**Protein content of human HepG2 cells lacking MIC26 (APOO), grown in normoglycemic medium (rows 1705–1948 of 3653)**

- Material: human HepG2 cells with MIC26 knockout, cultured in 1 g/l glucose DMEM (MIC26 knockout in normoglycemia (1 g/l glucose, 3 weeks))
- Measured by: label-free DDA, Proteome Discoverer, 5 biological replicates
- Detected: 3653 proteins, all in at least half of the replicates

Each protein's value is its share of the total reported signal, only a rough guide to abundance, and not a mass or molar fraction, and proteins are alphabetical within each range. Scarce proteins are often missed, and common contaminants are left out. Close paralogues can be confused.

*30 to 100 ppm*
AARS2 (Alanine--tRNA ligase, mitochondrial); ABCD1 (ATP-binding cassette sub-family D member 1); ABHD11 (sn-1-specific diacylglycerol lipase ABHD11); ABHD12 (Lysophosphatidylserine lipase ABHD12); ACOT9 (Acyl-coenzyme A thioesterase 9, mitochondrial); ACTBL2 (Beta-actin-like protein 2); ALDH1L1 (Cytosolic 10-formyltetrahydrofolate dehydrogenase); ALG1 (Chitobiosyldiphosphodolichol beta-mannosyltransferase); ANXA3 (Annexin A3); AOX1 (Aldehyde oxidase); AQR (RNA helicase aquarius); AUH (Methylglutaconyl-CoA hydratase, mitochondrial); AUP1 (Lipid droplet-regulating VLDL assembly factor AUP1); B2M (Beta-2-microglobulin); BLMH (Bleomycin hydrolase); BLVRB (Flavin reductase (NADPH)); C8orf82 (UPF0598 protein C8orf82); CAD (Multifunctional protein CAD); CARM1 (Histone-arginine methyltransferase CARM1).
CCDC51 (Mitochondrial potassium channel); CHMP1A (Charged multivesicular body protein 1a); CHMP4B (Charged multivesicular body protein 4b); CLPP (ATP-dependent Clp protease proteolytic subunit, mitochondrial); COG1 (Conserved oligomeric Golgi complex subunit 1); COPS8 (COP9 signalosome complex subunit 8); COX20 (Cytochrome c oxidase assembly protein COX20, mitochondrial); COX7A2 (Cytochrome c oxidase subunit 7A2, mitochondrial); CPNE3 (Copine-3); CRELD2 (Protein disulfide isomerase CRELD2); CSRP1 (Cysteine and glycine-rich protein 1); CTH (Cystathionine gamma-lyase); CWC15 (Spliceosome-associated protein CWC15 homolog); CYP2W1 (Cytochrome P450 2W1); D2HGDH (D-2-hydroxyglutarate dehydrogenase, mitochondrial); DDX39A (ATP-dependent RNA helicase DDX39A); DEK (Protein DEK); DHFR (Dihydrofolate reductase); DNAJC9 (DnaJ homolog subfamily C member 9).
DNM1L (Dynamin-1-like protein); DPM1 (Dolichol-phosphate mannosyltransferase subunit 1); EHBP1 (EH domain-binding protein 1); EIF2B1 (Translation initiation factor eIF2B subunit alpha); EIF3M (Eukaryotic translation initiation factor 3 subunit M); ENAH (Protein enabled homolog); ERMP1 (Endoplasmic reticulum metallopeptidase 1); ESF1 (ESF1 homolog); FAF2 (FAS-associated factor 2); FAM114A1 (Protein NOXP20); FASTKD2 (FAST kinase domain-containing protein 2, mitochondrial); FASTKD5 (FAST kinase domain-containing protein 5, mitochondrial); FBXO2 (F-box only protein 2); FDX1 (Adrenodoxin, mitochondrial); FLAD1 (FAD synthase); FLNC (Filamin-C); GALE (UDP-glucose 4-epimerase); GCHFR (GTP cyclohydrolase 1 feedback regulatory protein); GLG1 (Golgi apparatus protein 1).
GNB2 (Guanine nucleotide-binding protein G(I)/G(S)/G(T) subunit beta-2); GRB2 (Growth factor receptor-bound protein 2); HDGFL2 (Hepatoma-derived growth factor-related protein 2); HGD (Homogentisate 1,2-dioxygenase); HNRNPLL (Heterogeneous nuclear ribonucleoprotein L-like); HSPA13 (Heat shock 70 kDa protein 13); HSPA4L (Heat shock 70 kDa protein 4L); IDE (Insulin-degrading enzyme); ILVBL (2-hydroxyacyl-CoA lyase 2); IMPA1 (Inositol monophosphatase 1); IRF2BP2 (Interferon regulatory factor 2-binding protein 2); IRGQ (Immunity-related GTPase family Q protein); JPT2 (Jupiter microtubule associated homolog 2); LAMTOR3 (Ragulator complex protein LAMTOR3); LARS2 (Leucine--tRNA ligase, mitochondrial); LRRFIP1 (Leucine-rich repeat flightless-interacting protein 1); MARS2 (Methionine--tRNA ligase, mitochondrial); MAT2B (Methionine adenosyltransferase 2 subunit beta); METAP2 (Methionine aminopeptidase 2).
MFAP1 (Microfibrillar-associated protein 1); MFF (Mitochondrial fission factor); MMAB (Corrinoid adenosyltransferase MMAB); MOCOS (Molybdenum cofactor sulfurase); MOV10 (Helicase MOV-10); MRPL16 (Large ribosomal subunit protein uL16m); MRPL17 (Large ribosomal subunit protein bL17m); MRPL41 (Large ribosomal subunit protein mL41); MRPL48 (Large ribosomal subunit protein mL48); MRPL50 (Large ribosomal subunit protein mL50); MRPS27 (Small ribosomal subunit protein mS27); MRPS35 (Small ribosomal subunit protein mS35); MRPS9 (Small ribosomal subunit protein uS9m); MTHFS (5-formyltetrahydrofolate cyclo-ligase); MVK (Mevalonate kinase); NAA15 (N-alpha-acetyltransferase 15, NatA auxiliary subunit); NAGK (N-acetyl-D-glucosamine kinase); NCKAP1 (Nck-associated protein 1); NCOA5 (Nuclear receptor coactivator 5).
NDUFAF7 (Protein arginine methyltransferase NDUFAF7, mitochondrial); NDUFB3 (NADH dehydrogenase [ubiquinone] 1 beta subcomplex subunit 3); NDUFB5 (NADH dehydrogenase [ubiquinone] 1 beta subcomplex subunit 5, mitochondrial); NDUFB6 (NADH dehydrogenase [ubiquinone] 1 beta subcomplex subunit 6); NDUFS7 (NADH dehydrogenase [ubiquinone] iron-sulfur protein 7, mitochondrial); NFU1 (NFU1 iron-sulfur cluster scaffold homolog, mitochondrial); NID1 (Nidogen-1); NIPSNAP2 (Protein NipSnap homolog 2); NUDT9 (ADP-ribose pyrophosphatase, mitochondrial); NUP107 (Nuclear pore complex protein Nup107); NUP88 (Nuclear pore complex protein Nup88); PAFAH1B2 (Platelet-activating factor acetylhydrolase IB subunit alpha2); PCYT1A (Choline-phosphate cytidylyltransferase A); PGP (Glycerol-3-phosphate phosphatase); PIN1 (Peptidyl-prolyl cis-trans isomerase NIMA-interacting 1); PISD (Phosphatidylserine decarboxylase proenzyme, mitochondrial); PKLR (Pyruvate kinase PKLR); PMM2 (Phosphomannomutase 2); PPAT (Amidophosphoribosyltransferase).
PPP1CC (Serine/threonine-protein phosphatase PP1-gamma catalytic subunit); PPP1R7 (Protein phosphatase 1 regulatory subunit 7); PPP2CB (Serine/threonine-protein phosphatase 2A catalytic subunit beta isoform); PPT1 (Palmitoyl-protein thioesterase 1); PRKRA (Interferon-inducible double-stranded RNA-dependent protein kinase activator A); PRPF31 (U4/U6 small nuclear ribonucleoprotein Prp31); PRPF4 (U4/U6 small nuclear ribonucleoprotein Prp4); PRRC2C (Protein PRRC2C); PSMD9 (26S proteasome non-ATPase regulatory subunit 9); PTPN1 (Tyrosine-protein phosphatase non-receptor type 1); PURA (Transcriptional activator protein Pur-alpha); PWP2 (Periodic tryptophan protein 2 homolog); QKI (KH domain-containing RNA-binding protein QKI); RANBP3 (Ran-binding protein 3); RBBP7 (Histone-binding protein RBBP7); RBM12 (RNA-binding protein 12); RBM15 (RNA-binding protein 15); REEP5 (Receptor expression-enhancing protein 5); RHOG (Rho-related GTP-binding protein RhoG).
RPIA (Ribose-5-phosphate isomerase); RPL14 (Large ribosomal subunit protein eL14); RRS1 (Ribosome biogenesis regulatory protein homolog); SBDS (Ribosome maturation protein SBDS); SCAMP2 (Secretory carrier-associated membrane protein 2); SCARB1 (Scavenger receptor class B member 1); SCLY (Selenocysteine lyase); SCRN1 (Secernin-1); SEC11A (Signal peptidase complex catalytic subunit SEC11A); SEC24D (Protein transport protein Sec24D); SELENOI (Ethanolaminephosphotransferase 1); SF3B6 (Splicing factor 3B subunit 6); SHPK (Sedoheptulokinase); SHTN1 (Shootin-1); SKP1 (S-phase kinase-associated protein 1); SLC16A3 (Monocarboxylate transporter 4); SNAP23 (Synaptosomal-associated protein 23); SPAG9 (C-Jun-amino-terminal kinase-interacting protein 4); SUOX (Sulfite oxidase, mitochondrial).
TBL3 (Transducin beta-like protein 3); THOC1 (THO complex subunit 1); TM9SF2 (Transmembrane 9 superfamily member 2); TMED4 (Transmembrane emp24 domain-containing protein 4); TMEM263 (Transmembrane protein 263); TRMT61A (tRNA (adenine(58)-N(1))-methyltransferase catalytic subunit TRMT61A); TUBB6 (Tubulin beta-6 chain); UBAP2L (Ubiquitin-associated protein 2-like); UFD1 (Ubiquitin recognition factor in ER-associated degradation protein 1); VARS2 (Valine--tRNA ligase, mitochondrial); WDFY1 (WD repeat and FYVE domain-containing protein 1); WDR18 (WD repeat-containing protein 18); WDR33 (pre-mRNA 3' end processing protein WDR33); YLPM1 (YLP motif-containing protein 1); ZNF207 (BUB3-interacting and GLEBS motif-containing protein ZNF207).

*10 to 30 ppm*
AAK1 (AP2-associated protein kinase 1); AASDHPPT (L-aminoadipate-semialdehyde dehydrogenase-phosphopantetheinyl transferase); ACOT8 (Acyl-coenzyme A thioesterase 8); ADK (Adenosine kinase); AP3D1 (AP-3 complex subunit delta-1); AP3M1 (AP-3 complex subunit mu-1); ARFGAP2 (ADP-ribosylation factor GTPase-activating protein 2); ARFGEF2 (Brefeldin A-inhibited guanine nucleotide-exchange protein 2); ARHGAP17 (Rho GTPase-activating protein 17); ATP6V0A1 (V-type proton ATPase 116 kDa subunit a 1); BCAT1 (Branched-chain-amino-acid aminotransferase, cytosolic); BCKDK (Branched-chain alpha-ketoacid dehydrogenase kinase); BRD4 (Bromodomain-containing protein 4); BYSL (Bystin); CAP2 (Adenylyl cyclase-associated protein 2); CHMP1B (Charged multivesicular body protein 1b); CLIP1 (CAP-Gly domain-containing linker protein 1).
CLNS1A (Methylosome subunit pICln); CPSF1 (Cleavage and polyadenylation specificity factor subunit 1); DDC (Aromatic-L-amino-acid decarboxylase); DDX56 (Probable ATP-dependent RNA helicase DDX56); DNTTIP2 (Deoxynucleotidyltransferase terminal-interacting protein 2); EMD (Emerin); FAM169A (Soluble lamin-associated protein of 75 kDa); GBE1 (1,4-alpha-glucan-branching enzyme); GMPPB (Mannose-1-phosphate guanylyltransferase catalytic subunit beta); GNAI2 (Guanine nucleotide-binding protein G(i) subunit alpha-2); H2AX (Histone H2AX); IMP4 (U3 small nucleolar ribonucleoprotein protein IMP4); KDM1A (Lysine-specific histone demethylase 1A); LARP4 (La-related protein 4); LEMD2 (LEM domain-containing protein 2); LEO1 (RNA polymerase-associated protein LEO1); LRBA (Lipopolysaccharide-responsive and beige-like anchor protein).
MAP1B (Microtubule-associated protein 1B); MAP2K2 (Dual specificity mitogen-activated protein kinase kinase 2); MRPL49 (Large ribosomal subunit protein mL49); NAPG (Gamma-soluble NSF attachment protein); NDRG1 (Protein NDRG1); NDUFB8 (NADH dehydrogenase [ubiquinone] 1 beta subcomplex subunit 8, mitochondrial); NME1 (Nucleoside diphosphate kinase A); NOB1 (RNA-binding protein NOB1); NUP160 (Nuclear pore complex protein Nup160); PCCB (Propionyl-CoA carboxylase beta chain, mitochondrial); PFN2 (Profilin-2); PIN4 (Peptidyl-prolyl cis-trans isomerase NIMA-interacting 4); PPIH (Peptidyl-prolyl cis-trans isomerase H); PPM1B (Protein phosphatase 1B); PPP6R2 (Serine/threonine-protein phosphatase 6 regulatory subunit 2); RCN2 (Reticulocalbin-2); RPRD2 (Regulation of nuclear pre-mRNA domain-containing protein 2).
RPS27L (Ribosomal protein eS27-like); RRP15 (RRP15-like protein); S100A1 (Protein S100-A1); SERPINA5 (Plasma serine protease inhibitor); SLC39A7 (Zinc transporter SLC39A7); SMAP2 (Stromal membrane-associated protein 2); SMARCD2 (SWI/SNF-related matrix-associated actin-dependent regulator of chromatin subfamily D member 2); STK26 (Serine/threonine-protein kinase 26); SURF6 (Surfeit locus protein 6); SYMPK (Symplekin); TECR (Very-long-chain enoyl-CoA reductase); TFPI (Tissue factor pathway inhibitor); TMX2 (Thioredoxin-related transmembrane protein 2); TNFRSF10B (Tumor necrosis factor receptor superfamily member 10B); TNKS1BP1 (182 kDa tankyrase-1-binding protein); TRAPPC8 (Trafficking protein particle complex subunit 8); TRIM47 (E3 ubiquitin-protein ligase TRIM47).
TRIM71 (E3 ubiquitin-protein ligase TRIM71); TSR1 (Pre-rRNA-processing protein TSR1 homolog); TXN2 (Thioredoxin, mitochondrial); TXNRD2 (Thioredoxin reductase 2, mitochondrial); VAMP8 (Vesicle-associated membrane protein 8); VPS29 (Vacuolar protein sorting-associated protein 29); WDR36 (WD repeat-containing protein 36); WDR5 (WD repeat-containing protein 5); XPNPEP3 (Xaa-Pro aminopeptidase 3).